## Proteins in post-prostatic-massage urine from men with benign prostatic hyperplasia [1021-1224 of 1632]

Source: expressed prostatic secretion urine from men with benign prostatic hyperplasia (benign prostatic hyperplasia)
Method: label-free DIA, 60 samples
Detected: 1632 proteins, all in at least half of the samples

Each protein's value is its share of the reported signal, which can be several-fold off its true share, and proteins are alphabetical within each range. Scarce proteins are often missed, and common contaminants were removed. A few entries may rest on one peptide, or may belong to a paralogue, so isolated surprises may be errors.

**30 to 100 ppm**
gene	protein
AARS1	Alanine--tRNA ligase, cytoplasmic
ADAM10	Disintegrin and metalloproteinase domain-containing protein 10
ALDOC	Fructose-bisphosphate aldolase C
ATP5F1A	ATP synthase F(1) complex subunit alpha, mitochondrial
BOLA2	BolA-like protein 2
C8A	Complement component C8 alpha chain
CADM2	Cell adhesion molecule 2
CALR	Calreticulin
CAPZB	F-actin-capping protein subunit beta
CDH16	Cadherin-16
CLN5	Bis(monoacylglycero)phosphate synthase CLN5
COL6A2	Collagen alpha-2(VI) chain
CREG1	Protein CREG1
CTSF	Cathepsin F
DCN	Decorin
DPP3	Dipeptidyl peptidase 3
ECM1	Extracellular matrix protein 1
EIF4A1/EIF4A2	Eukaryotic initiation factor 4A-I
FABP3	Fatty acid-binding protein, heart
FABP5	Fatty acid-binding protein 5
FAM151A	Protein FAM151A
FREM2	FRAS1-related extracellular matrix protein 2
GGT6	Glutathione hydrolase 6
GNA11	Guanine nucleotide-binding protein subunit alpha-11
GOT1	Aspartate aminotransferase, cytoplasmic
GPD1L	Glycerol-3-phosphate dehydrogenase 1-like protein
HLA-B	HLA class I histocompatibility antigen, B alpha chain
HPRT1	Hypoxanthine-guanine phosphoribosyltransferase
HSP90B1	Endoplasmin
HTRA3	Serine protease HTRA3
ICOSLG	ICOS ligand
KAZALD1	Kazal-type serine protease inhibitor domain-containing protein 1
LRRN4	Leucine-rich repeat neuronal protein 4
LSR	Lipolysis-stimulated lipoprotein receptor
MANBA	Beta-mannosidase
MLPH	Melanophilin
NANS	N-acetylneuraminate-9-phosphate synthase
NECTIN1	Nectin-1
NOTCH2	Neurogenic locus notch homolog protein 2
NPR3	Atrial natriuretic peptide receptor 3
NRXN1	Neurexin-1-beta
OMD	Osteomodulin
PGM2	Phosphopentomutase
PI3	Elafin
PITHD1	PITH domain-containing protein 1
PLBD1	Phospholipase B-like 1
PLXDC1	Plexin domain-containing protein 1
PPP1R7	Protein phosphatase 1 regulatory subunit 7
PRDX5	Peroxiredoxin-5, mitochondrial
PSMA6	Proteasome subunit alpha type-6
RAB21	Ras-related protein Rab-21
RAB5C	Ras-related protein Rab-5C
RECK	Reversion-inducing cysteine-rich protein with Kazal motifs
RP2	Protein XRP2
S100P	Protein S100-P
SARG	Specifically androgen-regulated gene protein
SEMG1	Semenogelin-1
SORL1	Sortilin-related receptor
SYTL4	Synaptotagmin-like protein 4
TALDO1	Transaldolase
THBS4	Thrombospondin-4
THY1	Thy-1 membrane glycoprotein
TXNL1	Thioredoxin-like protein 1

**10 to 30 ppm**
gene_name	protein
ABCB1	ATP-dependent translocase ABCB1
ACLY	ATP-citrate synthase
ACTN1	Alpha-actinin-1
ACTR2	Actin-related protein 2
ADAM9	Disintegrin and metalloproteinase domain-containing protein 9
ADGRG1	Adhesion G-protein coupled receptor G1
ADGRG2	Adhesion G-protein coupled receptor G2
AGER	Advanced glycosylation end product-specific receptor
AKAP12	A-kinase anchor protein 12
ALAD	Delta-aminolevulinic acid dehydratase
APPL2	DCC-interacting protein 13-beta
APRT	Adenine phosphoribosyltransferase
ARSF	Arylsulfatase F
ATP6V1B1	V-type proton ATPase subunit B, kidney isoform
BAIAP2	BAR/IMD domain-containing adapter protein 2
BBOX1	Gamma-butyrobetaine dioxygenase
BTLA	B- and T-lymphocyte attenuator
CAPN5	Calpain-5
CD300E	CMRF35-like molecule 2
CEACAM5	Cell adhesion molecule CEACAM5
CEACAM6	Cell adhesion molecule CEACAM6
CHMP4A	Charged multivesicular body protein 4a
CHODL	Chondrolectin
CRABP2	Cellular retinoic acid-binding protein 2
DBNL	Drebrin-like protein
DDI2	Protein DDI1 homolog 2
DDTL/DDT	D-dopachrome decarboxylase-like protein
DECR1	2,4-dienoyl-CoA reductase [(3E)-enoyl-CoA-producing], mitochondrial
EDNRB	Endothelin receptor type B
ENG	Endoglin
EPHX2	Bifunctional epoxide hydrolase 2
ERAP1	Endoplasmic reticulum aminopeptidase 1
F12	Coagulation factor XII
FAT4	Protocadherin Fat 4
FGFBP2	Fibroblast growth factor-binding protein 2
FGL2	Fibroleukin
FOLR2	Folate receptor beta
FUCA1	Tissue alpha-L-fucosidase
G6PD	Glucose-6-phosphate 1-dehydrogenase
GALK1	Galactokinase
GALNT18	Polypeptide N-acetylgalactosaminyltransferase 18
GALNT7	N-acetylgalactosaminyltransferase 7
GMPR	GMP reductase 1
GNAQ	Guanine nucleotide-binding protein G(q) subunit alpha
GPI	Glucose-6-phosphate isomerase
GRHPR	Glyoxylate reductase/hydroxypyruvate reductase
GUCA2B	Guanylate cyclase activator 2B
HGD	Homogentisate 1,2-dioxygenase
HPD	4-hydroxyphenylpyruvate dioxygenase
HS6ST2	Heparan-sulfate 6-O-sulfotransferase 2
HSPA2	Heat shock-related 70 kDa protein 2
HYAL1	Hyaluronidase-1
IDS	Iduronate 2-sulfatase
IGFBP4	Insulin-like growth factor-binding protein 4
IGHD	Immunoglobulin heavy constant delta
IGLC7	Immunoglobulin lambda constant 7
IL1R1	Interleukin-1 receptor type 1
IL1R2	Interleukin-1 receptor type 2
ITIH1	Inter-alpha-trypsin inhibitor heavy chain H1
ITLN1	Intelectin-1
KCT2	Keratinocyte-associated transmembrane protein 2
KLKB1	Plasma kallikrein
KRT7	Keratin, type II cytoskeletal 7
LAMB1	Laminin subunit beta-1
LASP1	LIM and SH3 domain protein 1
LOXL1	Lysyl oxidase homolog 1
LPP	Lipoma-preferred partner
MAT2A	S-adenosylmethionine synthase isoform type-2
MDH2	Malate dehydrogenase, mitochondrial
MGP	Matrix Gla protein
MIA2	Melanoma inhibitory activity protein 2
MOG	Myelin-oligodendrocyte glycoprotein
MRGPRF	Mas-related G-protein coupled receptor member F
MT1H	Metallothionein-1H
MTHFD1	C-1-tetrahydrofolate synthase, cytoplasmic
MUC5B	Mucin-5B
MVP	Major vault protein
MYOF	Myoferlin
NAGK	N-acetyl-D-glucosamine kinase
NAPA	Alpha-soluble NSF attachment protein
NSF	Vesicle-fusing ATPase
OAF	Out at first protein homolog
OGN	Mimecan
P2RX4	P2X purinoceptor 4
PACSIN2	Protein kinase C and casein kinase substrate in neurons protein 2
PAFAH1B1	Platelet-activating factor acetylhydrolase IB subunit beta
PALS1	Protein PALS1
PBLD	Phenazine biosynthesis-like domain-containing protein
PCDHB5	Protocadherin beta-5
PCYT2	Ethanolamine-phosphate cytidylyltransferase
PDLIM5	PDZ and LIM domain protein 5
PDZK1	Na(+)/H(+) exchange regulatory cofactor NHE-RF3
PLAT	Tissue-type plasminogen activator
PODXL2	Podocalyxin-like protein 2
PON1	Serum paraoxonase/arylesterase 1
PPIC	Peptidyl-prolyl cis-trans isomerase C
PRDX4	Peroxiredoxin-4
PRSS23	Serine protease 23
PSMA1	Proteasome subunit alpha type-1
PSMA2	Proteasome subunit alpha type-2
PSMB1	Proteasome subunit beta type-1
PSME1	Proteasome activator complex subunit 1
PTPRM	Receptor-type tyrosine-protein phosphatase mu
RAB23	Ras-related protein Rab-23
RAB25	Ras-related protein Rab-25
RAB8B	Ras-related protein Rab-8B
RALA	Ras-related protein Ral-A
RCN3	Reticulocalbin-3
RELT	Tumor necrosis factor receptor superfamily member 19L
RHOC	Rho-related GTP-binding protein RhoC
RNASE3	Eosinophil cationic protein
RNF13	E3 ubiquitin-protein ligase RNF13
RNPEP	Aminopeptidase B
RPL23A	Large ribosomal subunit protein uL23
RPS14	Small ribosomal subunit protein uS11
RPS18	Small ribosomal subunit protein uS13
RTN4R	Reticulon-4 receptor
SFRP1	Secreted frizzled-related protein 1
SH3BGRL	Adapter SH3BGRL
SLC25A3	Solute carrier family 25 member 3
SRI	Sorcin
ST13/ST13P4	Hsc70-interacting protein
ST3GAL6	Type 2 lactosamine alpha-2,3-sialyltransferase
STAMBP	STAM-binding protein
STEAP4	Metalloreductase STEAP4
STX7	Syntaxin-7
STXBP2	Syntaxin-binding protein 2
SYT7	Synaptotagmin-7
TC2N	Tandem C2 domains nuclear protein
TGFBI	Transforming growth factor-beta-induced protein ig-h3
TGM2	Protein-glutamine gamma-glutamyltransferase 2
TGOLN2	Trans-Golgi network integral membrane protein 2
THBS2	Thrombospondin-2
TOM1L1	TOM1-like protein 1
TOM1L2	TOM1-like protein 2
UBE2V1	Ubiquitin-conjugating enzyme E2 variant 1
UCHL1	Ubiquitin carboxyl-terminal hydrolase isozyme L1
VPS29	Vacuolar protein sorting-associated protein 29
VPS4B	Vacuolar protein sorting-associated protein 4B
XPNPEP2	Xaa-Pro aminopeptidase 2
YBX1	Y-box-binding protein 1